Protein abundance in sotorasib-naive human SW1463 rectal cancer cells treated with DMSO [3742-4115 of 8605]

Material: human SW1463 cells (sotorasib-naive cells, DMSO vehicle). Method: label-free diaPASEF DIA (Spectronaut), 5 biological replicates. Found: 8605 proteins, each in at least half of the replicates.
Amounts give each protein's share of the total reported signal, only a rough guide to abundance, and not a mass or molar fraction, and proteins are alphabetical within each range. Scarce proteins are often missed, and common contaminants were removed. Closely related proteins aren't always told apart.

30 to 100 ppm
gene_name	accession	description
ABLIM1	O14639	Actin-binding LIM protein 1
ABT1	Q9ULW3	Activator of basal transcription 1
ACBD5	Q5T8D3	Acyl-CoA-binding domain-containing protein 5
ACP2	P11117	Lysosomal acid phosphatase
ADAM10	O14672	Disintegrin and metalloproteinase domain-containing protein 10
ADCK1	Q86TW2	AarF domain-containing protein kinase 1
AFF1	P51825	AF4/FMR2 family member 1
AKAP17A	Q02040	A-kinase anchor protein 17A
ALAD	P13716	Delta-aminolevulinic acid dehydratase
ALG11	Q2TAA5	GDP-Man:Man(3)GlcNAc(2)-PP-Dol alpha-1,2-mannosyltransferase
ALG3	Q92685	Dol-P-Man:Man(5)GlcNAc(2)-PP-Dol alpha-1,3-mannosyltransferase
ALG6	Q9Y672	Dolichyl pyrophosphate Man9GlcNAc2 alpha-1,3-glucosyltransferase
ALKBH7	Q9BT30	Alpha-ketoglutarate-dependent dioxygenase alkB homolog 7, mitochondrial
ANKRD28	O15084	Serine/threonine-protein phosphatase 6 regulatory ankyrin repeat subunit A
APLP2	Q06481	Amyloid beta precursor like protein 2
APPL2	Q8NEU8	DCC-interacting protein 13-beta
ARAP2	Q8WZ64	Arf-GAP with Rho-GAP domain, ANK repeat and PH domain-containing protein 2
ARFRP1	Q13795	ADP-ribosylation factor-related protein 1
ARIH2	O95376	E3 ubiquitin-protein ligase ARIH2
ARL5B	Q96KC2	ADP-ribosylation factor-like protein 5B
ARMCX3	Q9UH62	Armadillo repeat-containing X-linked protein 3
ASMTL	O95671	Probable bifunctional dTTP/UTP pyrophosphatase/methyltransferase protein
ASRGL1	Q7L266	Isoaspartyl peptidase/L-asparaginase
ATG12	O94817	Ubiquitin-like protein ATG12
ATOX1	O00244	Copper transport protein ATOX1
ATP2C2	O75185	Calcium-transporting ATPase type 2C member 2
ATP6V1D	Q9Y5K8	V-type proton ATPase subunit D
ATP7B	E7ET55	P-type Cu(+) transporter
ATRX	P46100	Transcriptional regulator ATRX
B3GNT3	Q9Y2A9	N-acetyllactosaminide beta-1,3-N-acetylglucosaminyltransferase 3
B4GALT1	P15291	Beta-1,4-galactosyltransferase 1
BABAM1	Q9NWV8	BRISC and BRCA1-A complex member 1
BABAM2	Q9NXR7	BRISC and BRCA1-A complex member 2
BAZ1A	Q9NRL2	Bromodomain adjacent to zinc finger domain protein 1A
BID	P55957	BH3-interacting domain death agonist
BLOC1S1	P78537	Biogenesis of lysosome-related organelles complex 1 subunit 1
BRAT1	Q6PJG6	Integrator complex assembly factor BRAT1
BRD2	P25440	Bromodomain-containing protein 2
C19orf25	Q9UFG5	UPF0449 protein C19orf25
C1orf226	A1L170	Uncharacterized protein C1orf226
C8orf33	Q9H7E9	UPF0488 protein C8orf33
CAMSAP1	Q5T5Y3	Calmodulin-regulated spectrin-associated protein 1
CC2D1B	Q5T0F9	Coiled-coil and C2 domain-containing protein 1B
CCDC134	Q9H6E4	Coiled-coil domain-containing protein 134
CCDC43	Q96MW1	Coiled-coil domain-containing protein 43
CCDC90B	Q9GZT6	Coiled-coil domain-containing protein 90B, mitochondrial
CCDC93	Q567U6	Coiled-coil domain-containing protein 93
CCNB1	P14635	G2/mitotic-specific cyclin-B1
CCNC	P24863	Cyclin-C
CD151	P48509	CD151 antigen
CDC42BPG	Q6DT37	Serine/threonine-protein kinase MRCK gamma
CDIPT	O14735	CDP-diacylglycerol--inositol 3-phosphatidyltransferase
CDK12	Q9NYV4	Cyclin-dependent kinase 12
CDK13	Q14004	Cyclin-dependent kinase 13
CDK7	P50613	Cyclin-dependent kinase 7
CDK9	P50750	Cyclin-dependent kinase 9
CDKAL1	Q5VV42	Threonylcarbamoyladenosine tRNA methylthiotransferase
CDS2	O95674	Phosphatidate cytidylyltransferase 2
CEMIP2	Q9UHN6	Cell surface hyaluronidase CEMIP2
CGGBP1	Q9UFW8	CGG triplet repeat-binding protein 1
CHCHD4	Q8N4Q1	Mitochondrial intermembrane space import and assembly protein 40
CHD2	O14647	Chromodomain-helicase-DNA-binding protein 2
CHMP1B	Q7LBR1	Charged multivesicular body protein 1b
CHTF8	P0CG13	Chromosome transmission fidelity protein 8 homolog
CHTOP	Q9Y3Y2	Chromatin target of PRMT1 protein
CHUK	O15111	Inhibitor of nuclear factor kappa-B kinase subunit alpha
CMTM4	Q8IZR5	CKLF-like MARVEL transmembrane domain-containing protein 4
CNNM4	Q6P4Q7	Metal transporter CNNM4
CNOT7	Q9UIV1	CCR4-NOT transcription complex subunit 7
CNOT8	Q9UFF9	CCR4-NOT transcription complex subunit 8
COQ5	Q5HYK3	2-methoxy-6-polyprenyl-1,4-benzoquinol methylase, mitochondrial
COX6A1	P12074	Cytochrome c oxidase subunit 6A1, mitochondrial
CRYZL1	O95825	Quinone oxidoreductase-like protein 1
CSNK1G3	Q9Y6M4	Casein kinase I isoform gamma-3
CTDP1	Q9Y5B0	RNA polymerase II subunit A C-terminal domain phosphatase
CYTH2	A0A994J5E5	Cytohesin 2
DAGLB	Q8NCG7	Diacylglycerol lipase-beta
DBT	P11182	Lipoamide acyltransferase component of branched-chain alpha-keto acid dehydrogenase complex, mitochondrial
DCAKD	Q8WVC6	Dephospho-CoA kinase domain-containing protein
DDA1	Q9BW61	DET1- and DDB1-associated protein 1
DDB2	Q92466	DNA damage-binding protein 2
DEF6	Q9H4E7	Differentially expressed in FDCP 6 homolog
DENND2D	Q9H6A0	DENN domain-containing protein 2D
DFFB	O76075	DNA fragmentation factor subunit beta
DHTKD1	Q96HY7	2-oxoadipate dehydrogenase complex component E1
DHX38	Q92620	Pre-mRNA-splicing factor ATP-dependent RNA helicase PRP16
DIP2A	Q14689	Disco-interacting protein 2 homolog A
DLG3	Q92796	Disks large homolog 3
DNAJC5	Q9H3Z4	DnaJ homolog subfamily C member 5
DPCD	Q9BVM2	Protein DPCD
DPP7	Q9UHL4	Dipeptidyl peptidase 2
DRAP1	Q14919	Dr1-associated corepressor
DYNLL2	Q96FJ2	Dynein light chain 2, cytoplasmic
EHBP1L1	Q8N3D4	EH domain-binding protein 1-like protein 1
EIF4EBP1	Q13541	Eukaryotic translation initiation factor 4E-binding protein 1
EMC8	O43402	ER membrane protein complex subunit 8
EPHA4	P54764	Ephrin type-A receptor 4
ERCC2	P18074	General transcription and DNA repair factor IIH helicase subunit XPD
ERCC3	P19447	General transcription and DNA repair factor IIH helicase/translocase subunit XPB
ERGIC3	Q9Y282	Endoplasmic reticulum-Golgi intermediate compartment protein 3
EVPL	Q92817	Envoplakin
EXOC8	Q8IYI6	Exocyst complex component 8
FAM193A	A0A1B0GVL4	Family with sequence similarity 193 member A
FAM8A1	Q9UBU6	Protein FAM8A1
FANCI	Q9NVI1	Fanconi anemia group I protein
FER1L4	A9Z1Z3	Fer-1-like protein 4
FIBP	O43427	Acidic fibroblast growth factor intracellular-binding protein
FKBP15	Q5T1M5	FK506-binding protein 15
FMR1	Q06787	Fragile X messenger ribonucleoprotein 1
FRG1	Q14331	Protein FRG1
FUNDC2	Q9BWH2	FUN14 domain-containing protein 2
FUT5	Q11128	4-galactosyl-N-acetylglucosaminide 3-alpha-L-fucosyltransferase FUT5
GABARAP	O95166	Gamma-aminobutyric acid receptor-associated protein
GALNT1	Q10472	Polypeptide N-acetylgalactosaminyltransferase 1
GALNT5	Q7Z7M9	Polypeptide N-acetylgalactosaminyltransferase 5
GALNT6	Q8NCL4	Polypeptide N-acetylgalactosaminyltransferase 6
GEMIN7	Q9H840	Gem-associated protein 7
GET1	O00258	Guided entry of tail-anchored proteins factor 1
GGT1	P19440	Glutathione hydrolase 1 proenzyme
GLMN	Q92990	Glomulin
GNAQ	P50148	Guanine nucleotide-binding protein G(q) subunit alpha
GON7	Q9BXV9	EKC/KEOPS complex subunit GON7
GOSR1	O95249	Golgi SNAP receptor complex member 1
GPN1	Q9HCN4	GPN-loop GTPase 1
GPR108	Q9NPR9	Protein GPR108
GSTT1	P30711	Glutathione S-transferase theta-1
GTF2E2	P29084	Transcription initiation factor IIE subunit beta
GTF2H2	Q13888	General transcription factor IIH subunit 2
HCCS	P53701	Holocytochrome c-type synthase
HDAC6	Q9UBN7	Protein deacetylase HDAC6
HDDC2	Q7Z4H3	5'-deoxynucleotidase HDDC2
HEPH	Q9BQS7	Hephaestin
HERC4	Q5GLZ8	Probable E3 ubiquitin-protein ligase HERC4
HIF1AN	Q9NWT6	Hypoxia-inducible factor 1-alpha inhibitor
HIKESHI	Q53FT3	Protein Hikeshi
HIP1R	O75146	Huntingtin-interacting protein 1-related protein
HMCES	Q96FZ2	Abasic site processing protein HMCES
HMMR	O75330	Hyaluronan mediated motility receptor
HSF1	Q00613	Heat shock factor protein 1
I3NI02	I3NI02	Golgi SNAP receptor complex member 2
IFITM3	Q01628	Interferon-induced transmembrane protein 3
INPPL1	O15357	Phosphatidylinositol 3,4,5-trisphosphate 5-phosphatase 2
INTS7	Q9NVH2	Integrator complex subunit 7
IPO8	O15397	Importin-8
ISCU	Q9H1K1	Iron-sulfur cluster assembly enzyme ISCU
ITGA3	P26006	Integrin alpha-3
KATNA1	O75449	Katanin p60 ATPase-containing subunit A1
KGD4	P82909	Alpha-ketoglutarate dehydrogenase component 4
KIF3A	Q9Y496	Kinesin-like protein KIF3A
KIF4A	O95239	Chromosome-associated kinesin KIF4A
KRI1	Q8N9T8	Protein KRI1 homolog
LACTB	P83111	Serine beta-lactamase-like protein LACTB, mitochondrial
LAMB1	P07942	Laminin subunit beta-1
LIPA	P38571	Lysosomal acid lipase/cholesteryl ester hydrolase
LRPAP1	P30533	Alpha-2-macroglobulin receptor-associated protein
LRRC57	Q8N9N7	Leucine-rich repeat-containing protein 57
LY75	O60449	Lymphocyte antigen 75
MAN2A1	Q16706	Alpha-mannosidase 2
MAPKAPK3	Q16644	MAP kinase-activated protein kinase 3
MAPRE2	Q15555	Microtubule-associated protein RP/EB family member 2
MARCHF5	Q9NX47	E3 ubiquitin-protein ligase MARCHF5
MARK2	E7ETY4	non-specific serine/threonine protein kinase
MBD3	O95983	Methyl-CpG-binding domain protein 3
MBNL2	Q5VZF2	Muscleblind-like protein 2
MCUR1	Q96AQ8	Mitochondrial calcium uniporter regulator 1
MDC1	Q14676	Mediator of DNA damage checkpoint protein 1
ME3	Q16798	NADP-dependent malic enzyme, mitochondrial
MEAF6	Q9HAF1	Chromatin modification-related protein MEAF6
MED1	Q15648	Mediator of RNA polymerase II transcription subunit 1
MED13L	Q71F56	Mediator of RNA polymerase II transcription subunit 13-like
MED16	Q9Y2X0	Mediator of RNA polymerase II transcription subunit 16
MED19	A0JLT2	Mediator of RNA polymerase II transcription subunit 19
MED4	Q9NPJ6	Mediator of RNA polymerase II transcription subunit 4
METTL15	A6NJ78	12S rRNA N(4)-cytidine methyltransferase METTL15
MIOS	Q9NXC5	GATOR2 complex protein MIOS
MPHOSPH8	Q99549	M-phase phosphoprotein 8
MRM3	Q9HC36	rRNA methyltransferase 3, mitochondrial
MROH1	Q8NDA8	Maestro heat-like repeat-containing protein family member 1
MRPL34	Q9BQ48	Large ribosomal subunit protein bL34m
MRPL35	Q9NZE8	Large ribosomal subunit protein bL35m
MRPL48	Q96GC5	Large ribosomal subunit protein mL48
MRPL57	Q9BQC6	Large ribosomal subunit protein mL63
MRPS21	P82921	Small ribosomal subunit protein bS21m
MST1R	Q04912	Macrophage-stimulating protein receptor
MSTO1	Q9BUK6	Protein misato homolog 1
MT-CO3	P00414	Cytochrome c oxidase subunit 3
MTIF3	Q9H2K0	Translation initiation factor IF-3, mitochondrial
MTO1	Q9Y2Z2	5-taurinomethyluridine-[tRNA] synthase subunit MTO1, mitochondrial
MYH10	P35580	Myosin-10
MYO1E	Q12965	Unconventional myosin-Ie
NABP2	Q9BQ15	SOSS complex subunit B1
NANP	Q8TBE9	N-acylneuraminate-9-phosphatase
NDUFA3	O95167	NADH dehydrogenase [ubiquinone] 1 alpha subcomplex subunit 3
NDUFB6	O95139	NADH dehydrogenase [ubiquinone] 1 beta subcomplex subunit 6
NDUFV3	P56181	NADH dehydrogenase [ubiquinone] flavoprotein 3, mitochondrial
NECAP2	Q9NVZ3	Adaptin ear-binding coat-associated protein 2
NEDD4	P46934	E3 ubiquitin-protein ligase NEDD4
NENF	Q9UMX5	Neudesin
NIPBL	Q6KC79	Nipped-B-like protein
NKIRAS2	Q9NYR9	NF-kappa-B inhibitor-interacting Ras-like protein 2
NKRF	A0A8I5KX72	NFKB repressing factor
NOA1	Q8NC60	Nitric oxide-associated protein 1
NOC3L	Q8WTT2	Nucleolar complex protein 3 homolog
NOSIP	Q9Y314	Nitric oxide synthase-interacting protein
NSMAF	Q92636	Protein FAN
NSUN4	Q96CB9	5-cytosine rRNA methyltransferase NSUN4
NSUN6	Q8TEA1	tRNA (cytosine(72)-C(5))-methyltransferase NSUN6
NUB1	Q9Y5A7	NEDD8 ultimate buster 1
NUFIP2	Q7Z417	FMR1-interacting protein NUFIP2
NUMB	P49757	Protein numb homolog
NUP58	Q9BVL2	Nucleoporin p58/p45
NXT1	Q9UKK6	NTF2-related export protein 1
OGFOD1	Q8N543	Prolyl 3-hydroxylase OGFOD1
OSBPL3	Q9H4L5	Oxysterol-binding protein-related protein 3
OTUD4	Q01804	OTU domain-containing protein 4
PAFAH2	Q99487	Platelet-activating factor acetylhydrolase 2, cytoplasmic
PAIP1	Q9H074	Polyadenylate-binding protein-interacting protein 1
PARL	Q9H300	Presenilin-associated rhomboid-like protein, mitochondrial
PBXIP1	Q96AQ6	Pre-B-cell leukemia transcription factor-interacting protein 1
PCTP	Q9UKL6	Phosphatidylcholine transfer protein
PDZD8	Q8NEN9	PDZ domain-containing protein 8
PEX14	O75381	Peroxisomal membrane protein PEX14
PEX5	P50542	Peroxisomal targeting signal 1 receptor
PEX6	Q13608	Peroxisomal ATPase PEX6
PFKFB3	Q5VX20	6-phosphofructo-2-kinase/fructose-2,6-biphosphatase 3
PHF2	O75151	Lysine-specific demethylase PHF2
PHKB	Q93100	Phosphorylase b kinase regulatory subunit beta
PIGG	Q5H8A4	GPI ethanolamine phosphate transferase 2, catalytic subunit
PLCG1	P19174	1-phosphatidylinositol 4,5-bisphosphate phosphodiesterase gamma-1
PLEKHA5	Q9HAU0	Pleckstrin homology domain-containing family A member 5
PNKD	Q8N490	Probable thioesterase PNKD
PNKP	Q96T60	Bifunctional polynucleotide phosphatase/kinase
POGLUT3	Q7Z4H8	Protein O-glucosyltransferase 3
POGZ	Q7Z3K3	Pogo transposable element with ZNF domain
POLA2	Q14181	DNA polymerase alpha subunit B
POLR1F	Q3B726	DNA-directed RNA polymerase I subunit RPA43
POLR1G	O15446	DNA-directed RNA polymerase I subunit RPA34
POLR3C	Q9BUI4	DNA-directed RNA polymerase III subunit RPC3
POLRMT	O00411	DNA-directed RNA polymerase, mitochondrial
POU2F1	P14859	POU domain, class 2, transcription factor 1
PPFIA1	Q13136	Liprin-alpha-1
PPIE	Q9UNP9	Peptidyl-prolyl cis-trans isomerase E
PPP1R10	Q96QC0	Serine/threonine-protein phosphatase 1 regulatory subunit 10
PPP2R5C	Q13362	Serine/threonine-protein phosphatase 2A 56 kDa regulatory subunit gamma isoform
PRKCA	P17252	Protein kinase C alpha type
PROS1	A0A0S2Z4L3	Protein S
PRPF38B	Q5VTL8	Pre-mRNA-splicing factor 38B
PRRC2A	P48634	Protein PRRC2A
PRSS8	Q16651	Prostasin
PSD3	E5RJ29	Pleckstrin and Sec7 domain containing 3
PSEN1	P49768	Presenilin-1
PTEN	P60484	Phosphatidylinositol 3,4,5-trisphosphate 3-phosphatase and dual-specificity protein phosphatase PTEN
PTGR3	Q8N4Q0	Prostaglandin reductase 3
PTPN2	P17706	Tyrosine-protein phosphatase non-receptor type 2
PTRH1	Q86Y79	Peptidyl-tRNA hydrolase
PYGL	P06737	Glycogen phosphorylase, liver form
RAB12	Q6IQ22	Ras-related protein Rab-12
RABEPK	Q7Z6M1	Rab9 effector protein with kelch motifs
RACGAP1	Q9H0H5	Rac GTPase-activating protein 1
RALGAPA1	Q6GYQ0	Ral GTPase-activating protein subunit alpha-1
RBBP9	O75884	Serine hydrolase RBBP9
RBM15B	Q8NDT2	Putative RNA-binding protein 15B
RBM5	P52756	RNA-binding protein 5
RELCH	Q9P260	RAB11-binding protein RELCH
REPS1	Q96D71	RalBP1-associated Eps domain-containing protein 1
REXO4	Q9GZR2	RNA exonuclease 4
RFC1	P35251	Replication factor C subunit 1
RIOX1	Q9H6W3	Ribosomal oxygenase 1
RIPK1	Q13546	Receptor-interacting serine/threonine-protein kinase 1
RMDN2	Q96LZ7	Regulator of microtubule dynamics protein 2
RNF126	Q9BV68	E3 ubiquitin-protein ligase RNF126
RNF181	Q9P0P0	E3 ubiquitin-protein ligase RNF181
RNF214	Q8ND24	RING finger protein 214
RPL26L1	Q9UNX3	Ribosomal protein uL24-like
RPS6KA4	O75676	Ribosomal protein S6 kinase alpha-4
RPS6KB2	Q9UBS0	Ribosomal protein S6 kinase beta-2
RRAGB	Q5VZM2	Ras-related GTP-binding protein B
RRP36	Q96EU6	Ribosomal RNA processing protein 36 homolog
RWDD4	Q6NW29	RWD domain-containing protein 4
SELENOT	P62341	Thioredoxin reductase-like selenoprotein T
SEPSECS	Q9HD40	O-phosphoseryl-tRNA(Sec) selenium transferase
SERPINB9	P50453	Serpin B9
SF3B5	Q9BWJ5	Splicing factor 3B subunit 5
SH3BGRL	O75368	Adapter SH3BGRL
SH3BP1	Q9Y3L3	SH3 domain-binding protein 1
SH3YL1	Q96HL8	SH3 domain-containing YSC84-like protein 1
SIAE	Q9HAT2	Sialate O-acetylesterase
SIRT5	Q9NXA8	NAD-dependent protein deacylase sirtuin-5, mitochondrial
SLC16A3	O15427	Monocarboxylate transporter 4
SLC25A32	Q9H2D1	Solute carrier family 25 member 32
SLC35C2	Q9NQQ7	Solute carrier family 35 member C2
SLC38A5	Q8WUX1	Sodium-coupled neutral amino acid transporter 5
SLC3A1	Q07837	Amino acid transporter heavy chain SLC3A1
SLC5A3	P53794	Sodium/myo-inositol cotransporter
SLC7A11	Q9UPY5	Cystine/glutamate transporter
SMARCA2	P51531	SWI/SNF-related matrix-associated actin-dependent regulator of chromatin subfamily A member 2
SMC5	Q8IY18	Structural maintenance of chromosomes protein 5
SORT1	Q99523	Sortilin
SPAG5	Q96R06	Sperm-associated antigen 5
SPATA20	A0A0U1RRL8	Spermatogenesis-associated protein 20
SPRYD7	Q5W111	SPRY domain-containing protein 7
SRBD1	Q8N5C6	S1 RNA-binding domain-containing protein 1
SRSF4	Q08170	Serine/arginine-rich splicing factor 4
STARD3NL	O95772	STARD3 N-terminal-like protein
SUGP1	Q8IWZ8	SURP and G-patch domain-containing protein 1
SUPT4H1	P63272	Transcription elongation factor SPT4
SYNE1	Q8NF91	Nesprin-1
TACC2	O95359	Transforming acidic coiled-coil-containing protein 2
TAF12	Q16514	Transcription initiation factor TFIID subunit 12
TAOK1	Q7L7X3	Serine/threonine-protein kinase TAO1
TASOR	Q9UK61	Protein TASOR
TDP2	O95551	Tyrosyl-DNA phosphodiesterase 2
TERF2	Q15554	Telomeric repeat-binding factor 2
TIMM17B	O60830	Mitochondrial import inner membrane translocase subunit Tim17-B
TIMM21	Q9BVV7	Mitochondrial import inner membrane translocase subunit Tim21
TIMM29	Q9BSF4	Mitochondrial import inner membrane translocase subunit Tim29
TMBIM6	P55061	Bax inhibitor 1
TMEM106B	Q9NUM4	Transmembrane protein 106B
TMEM127	O75204	Transmembrane protein 127
TMEM209	Q96SK2	Transmembrane protein 209
TMEM59	Q9BXS4	Transmembrane protein 59
TMEM87B	Q96K49	Transmembrane protein 87B
TMX4	Q9H1E5	Thioredoxin-related transmembrane protein 4
TOM1	O60784	Target of Myb1 membrane trafficking protein
TOMM6	Q96B49	Mitochondrial import receptor subunit TOM6 homolog
TPRKB	Q9Y3C4	EKC/KEOPS complex subunit TPRKB
TPX2	Q9ULW0	Targeting protein for Xklp2
TRIM26	Q12899	Tripartite motif-containing protein 26
TRIM32	Q13049	E3 ubiquitin-protein ligase TRIM32
TRIM39-RPP21	A0A096LP39	Ribonuclease P protein subunit p21
TRIO	O75962	Triple functional domain protein
TRIP6	Q15654	Thyroid receptor-interacting protein 6
TRMT1L	Q7Z2T5	tRNA (guanine(27)-N(2))-dimethyltransferase
TRMT5	Q32P41	tRNA (guanine(37)-N(1))-methyltransferase
TRUB2	O95900	Pseudouridylate synthase TRUB2, mitochondrial
TSEN15	Q8WW01	tRNA-splicing endonuclease subunit Sen15
TSEN34	Q9BSV6	tRNA-splicing endonuclease subunit Sen34
TTC9C	Q8N5M4	Tetratricopeptide repeat protein 9C
TTI2	Q6NXR4	TELO2-interacting protein 2
TXLNA	P40222	Alpha-taxilin
TXNL4A	P83876	Thioredoxin-like protein 4A
TYMS	P04818	Thymidylate synthase
UBAP2L	Q14157	Ubiquitin-associated protein 2-like
UBE2B	P63146	Ubiquitin-conjugating enzyme E2 B
UBE2G2	P60604	Ubiquitin-conjugating enzyme E2 G2
UBE2H	P62256	Ubiquitin-conjugating enzyme E2 H
UBL4A	P11441	Ubiquitin-like protein 4A
UBP1	Q9NZI7	Upstream-binding protein 1
UHRF2	Q96PU4	E3 ubiquitin-protein ligase UHRF2
UPRT	Q96BW1	Uracil phosphoribosyltransferase homolog
UQCC5	Q8WVI0	Ubiquinol-cytochrome c reductase complex assembly factor 5
USP11	G5E9A6	Ubiquitin carboxyl-terminal hydrolase
UTP3	Q9NQZ2	Something about silencing protein 10
VIPAS39	Q9H9C1	Spermatogenesis-defective protein 39 homolog
VIRMA	Q69YN4	Protein virilizer homolog
VMA12	Q8N511	Vacuolar ATPase assembly protein VMA12
VMA21	Q3ZAQ7	Vacuolar ATPase assembly integral membrane protein VMA21
VMP1	Q96GC9	Vacuole membrane protein 1
VPS18	Q9P253	Vacuolar protein sorting-associated protein 18 homolog
VPS28	Q9UK41	Vacuolar protein sorting-associated protein 28 homolog
VPS72	Q15906	Vacuolar protein sorting-associated protein 72 homolog
WASF1	Q92558	Actin-binding protein WASF1
WDR33	Q9C0J8	pre-mRNA 3' end processing protein WDR33
WDR48	Q8TAF3	WD repeat-containing protein 48
WDR6	Q9NNW5	tRNA (34-2'-O)-methyltransferase regulator WDR6
WIZ	A0A669KAV7	WIZ zinc finger
XPO6	Q96QU8	Exportin-6
YIF1A	O95070	Protein YIF1A
YIPF5	Q969M3	Protein YIPF5
YJU2	Q9BW85	Splicing factor YJU2
ZC3H18	E7ERS3	Zinc finger CCCH-type containing 18
ZDHHC3	Q9NYG2	Palmitoyltransferase ZDHHC3
ZMIZ2	Q8NF64	Zinc finger MIZ domain-containing protein 2
ZNRD2	O60232	Protein ZNRD2